Proteome of human donor liver biopsies taken during whole-organ machine perfusion (rows 1–193 of 5429)

Human donor livers were connected to a machine that pumps warm, oxygenated perfusate through the hepatic artery and portal vein for three hours, either at 37 °C or at a mild hyperthermic 40 °C. Tissue biopsies were taken during perfusion. Mild hyperthermia is being tested as a way to help fatty donor livers, which tolerate ischaemia and reperfusion poorly. Biopsies from all time points are pooled here.

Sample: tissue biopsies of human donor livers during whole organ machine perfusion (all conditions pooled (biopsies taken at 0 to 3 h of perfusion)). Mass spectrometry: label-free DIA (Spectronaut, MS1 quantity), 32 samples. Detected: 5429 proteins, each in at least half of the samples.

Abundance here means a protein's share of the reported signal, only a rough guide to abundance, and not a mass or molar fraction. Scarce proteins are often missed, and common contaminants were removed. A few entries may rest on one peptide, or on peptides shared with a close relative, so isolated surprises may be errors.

ALB [P02768]: 3.2%; ADH1B [P00325]: 2.2%; GSTA1 [P08263]: 1.7%; CPS1 [P31327]: 1.6%; ACTG1 [P63261]: 1.5%; ADH4 [P08319]: 1.3%; CES1 [P23141]: 1.3%; H4C1 [P62805]: 1.1%; ALDOB [P05062]: 1%; HMGCS2 [P54868]: 1%; ALDH1A1 [P00352]: 0.92%; AGXT [P21549]: 0.85%; EEF1A1 [P68104]: 0.82%.
ALDH2 [P05091]: 0.79%; DCXR [Q7Z4W1]: 0.79%; GLUD1 [P00367]: 0.74%; H2AC20/H2AC18 [Q16777]: 0.71%; ASS1 [P00966]: 0.68%; ACAA2 [P42765]: 0.6%; EPHX1 [P07099]: 0.6%; UGP2 [Q16851]: 0.56%; HBA1 [P69905]: 0.56%; GAPDH [P04406]: 0.54%; IDH1 [O75874]: 0.54%; KRT8 [P05787]: 0.48%; LDHA [P00338]: 0.47%.
AKR1C1 [Q04828]: 0.46%; HSP90B1 [P14625]: 0.46%; HSP90AB1 [P08238]: 0.45%; ATP5F1B [P06576]: 0.44%; SORD [Q00796]: 0.44%; PRDX6 [P30041]: 0.42%; ARG1 [P05089]: 0.4%; ADH1C [P00326]: 0.38%; ATP5F1A [P25705]: 0.37%; PCK2 [Q16822]: 0.37%; ACAT1 [P24752]: 0.36%; GRHPR [Q9UBQ7]: 0.36%; SULT2A1 [Q06520]: 0.35%.
GOT2 [P00505]: 0.35%; PDIA3 [P30101]: 0.35%; ACSL1 [P33121]: 0.33%; ALDH6A1 [Q02252]: 0.33%; SLC25A6 [P12236]: 0.32%; GATM [P50440]: 0.32%; RDH16 [O75452]: 0.31%; GSTO1 [P78417]: 0.31%; CA2 [P00918]: 0.3%; ECHS1 [P30084]: 0.3%; HSPA1A/HSPA1B [P0DMV8]: 0.3%; CTSD [P07339]: 0.3%; HADHB [P55084]: 0.29%.
DECR1 [Q16698]: 0.29%; FTCD [O95954]: 0.28%; HSPD1 [P10809]: 0.27%; ABAT [P80404]: 0.27%; PDIA4 [P13667]: 0.27%; HADH [Q16836]: 0.26%; CYB5A [P00167]: 0.26%; NAMPT [P43490]: 0.25%; HPD [P32754]: 0.25%; KRT18 [P05783]: 0.25%; PGK1 [P00558]: 0.25%; TUBA1B [P68363]: 0.25%; CSE1L [P55060]: 0.24%.
PRDX1 [Q06830]: 0.24%; ETFB [P38117]: 0.23%; ADH6 [P28332]: 0.22%; HSPA5 [P11021]: 0.22%; HSD17B6 [O14756]: 0.22%; ETFA [P13804]: 0.22%; H3C1 [P68431]: 0.22%; FBP1 [P09467]: 0.22%; PFN1 [P07737]: 0.22%; ALDH1L1 [O75891]: 0.21%; ACADSB [P45954]: 0.21%; PEBP1 [P30086]: 0.2%; ENO1 [P06733]: 0.2%.
CNDP2 [Q96KP4]: 0.2%; AOX1 [Q06278]: 0.2%; CMBL [Q96DG6]: 0.2%; P4HB [P07237]: 0.2%; MTHFD1 [P11586]: 0.2%; NNMT [P40261]: 0.19%; CBR1 [P16152]: 0.19%; OTC [P00480]: 0.19%; GOT1 [P17174]: 0.19%; PGM1 [P36871]: 0.19%; HSPA6 [P17066]: 0.19%; KHK [P50053]: 0.19%; TKFC [Q3LXA3]: 0.18%.
MDH2 [P40926]: 0.18%; HADHA [P40939]: 0.18%; TUBB2A [Q13885]: 0.18%; PC [P11498]: 0.18%; MAT1A [Q00266]: 0.18%; H2BC12/H2BC12L/H2BC5/… [O60814]: 0.17%; PPIB [P23284]: 0.17%; GSTA2 [P09210]: 0.17%; UGT1A9 [O60656]: 0.17%; VDAC1 [P21796]: 0.17%; IDH2 [P48735]: 0.17%; ALDH4A1 [P30038]: 0.17%; VIM [P08670]: 0.16%.
CYP2C9 [P11712]: 0.16%; PFKL [P17858]: 0.16%; SHMT1 [P34896]: 0.16%; ACAA1 [P09110]: 0.16%; FMO3 [P31513]: 0.16%; FASN [P49327]: 0.16%; TUBB4B [P68371]: 0.16%; EHHADH [Q08426]: 0.16%; AKR1D1 [P51857]: 0.15%; APMAP [Q9HDC9]: 0.15%; MT-CO2 [P00403]: 0.15%; UGDH [O60701]: 0.15%; CTSB [P07858]: 0.15%.
SELENBP1 [Q13228]: 0.14%; EEF2 [P13639]: 0.14%; UGT2B7 [P16662]: 0.14%; ACADS [P16219]: 0.14%; CRYZ [Q08257]: 0.14%; UGT2B17 [O75795]: 0.14%; BDH1 [Q02338]: 0.14%; ALDH9A1 [P49189]: 0.14%; MAOA [P21397]: 0.13%; ALDH7A1 [P49419]: 0.13%; CALR [P27797]: 0.13%; TMT1A [Q9H8H3]: 0.13%; SUCLG2 [Q96I99]: 0.13%.
MGST1 [P10620]: 0.13%; RIDA [P52758]: 0.13%; GPD1 [P21695]: 0.13%; AHCY [P23526]: 0.13%; UGT2B4 [P06133]: 0.12%; HSD17B4 [P51659]: 0.12%; PDIA6 [Q15084]: 0.12%; HSD17B10 [Q99714]: 0.12%; SLC25A20 [O43772]: 0.12%; ASL [P04424]: 0.12%; GDI2 [P50395]: 0.12%; HAO1 [Q9UJM8]: 0.12%; ADH5 [P11766]: 0.12%.
GLYAT [Q6IB77]: 0.12%; ACSM2B [Q68CK6]: 0.12%; SCP2 [P22307]: 0.12%; RPN1 [P04843]: 0.12%; PHB2 [Q99623]: 0.12%; LAP3 [P28838]: 0.12%; FABP1 [P07148]: 0.11%; RPS18 [P62269]: 0.11%; CCT5 [P48643]: 0.11%; AK3 [Q9UIJ7]: 0.11%; MTTP [P55157]: 0.11%; SLC27A5 [Q9Y2P5]: 0.11%; GPI [P06744]: 0.11%.
FAH [P16930]: 0.11%; PRDX2 [P32119]: 0.11%; SLC25A3 [Q00325]: 0.11%; BHMT [Q93088]: 0.11%; ALDH1L2 [Q3SY69]: 0.11%; COX4I1 [P13073]: 0.11%; FGG [P02679]: 0.11%; SULT1A1 [P50225]: 0.11%; TST [Q16762]: 0.11%; CAT [P04040]: 0.11%; HYOU1 [Q9Y4L1]: 0.11%; ALKBH5 [Q6P6C2]: 0.11%; NME2 [P22392]: 0.11%.
PTGR1 [Q14914]: 0.11%; HP [P00738]: 0.1%; CAND1 [Q86VP6]: 0.1%; HBB [P68871]: 0.1%; ANXA6 [P08133]: 0.1%; ENO3 [P13929]: 0.1%; SERPINA1 [P01009]: 0.1%; TGM2 [P21980]: 0.1%; ACO1 [P21399]: 0.1%; COX6A1 [P12074]: 0.1%; PPIA [P62937]: 0.099%; EPHX2 [P34913]: 0.098%; UGT2B10 [P36537]: 0.097%.
SDHA [P31040]: 0.097%; MPST [P25325]: 0.097%; BAAT [Q14032]: 0.097%; TPI1 [P60174]: 0.097%; SHMT2 [P34897]: 0.096%; RPL6 [Q02878]: 0.096%; PGAM1 [P18669]: 0.095%; RPS16 [P62249]: 0.095%; RPS3 [P23396]: 0.095%; RAB1B [Q9H0U4]: 0.095%; SDHB [P21912]: 0.095%.

The list looks like typical liver: albumin leads, followed by alcohol dehydrogenases, glutathione S-transferase A1, and urea-cycle enzymes such as carbamoyl-phosphate synthase 1, argininosuccinate synthase and arginase-1. Haemoglobin alpha among the abundant entries reflects blood and perfusate held within the tissue. Values are shares of the total protein signal, not absolute amounts, and the samples are repeat biopsies from 16 livers.